utp15, U3 small nucleolar RNA-associated protein 15, Schizosaccharomyces pombe

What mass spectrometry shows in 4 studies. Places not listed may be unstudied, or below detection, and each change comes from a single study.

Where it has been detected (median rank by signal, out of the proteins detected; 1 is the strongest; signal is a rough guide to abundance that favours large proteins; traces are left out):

• cultured cells  rank 1200 of 2400 (3 studies, 1100 to 1400)

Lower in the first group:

• phosphate-free medium for 8 h vs before starvation [Schizosaccharomyces pombe whole-cell lysates]: 1.3x
• phosphate-free medium for 12 h vs before starvation [Schizosaccharomyces pombe whole-cell lysates]: 1.3x
• phosphate-free medium for 24 h vs before starvation [Schizosaccharomyces pombe whole-cell lysates]: 1.3x